**Chlorocebus sabaeus A0A0D9S5Z0, Protein phosphatase 6 regulatory subunit 1**

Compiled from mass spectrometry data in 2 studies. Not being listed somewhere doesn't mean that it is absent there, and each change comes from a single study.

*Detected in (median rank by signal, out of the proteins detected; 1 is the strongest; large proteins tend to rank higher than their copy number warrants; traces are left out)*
* Vero E6 cells (Chlorocebus sabaeus with Severe acute respiratory syndrome coronavirus 2) | rank 3300 of 6100 (1 study)
* Vero E6 cells | rank 3600 of 6100 (1 study)
* COS-7 cells | rank 4700 of 7900 (1 study)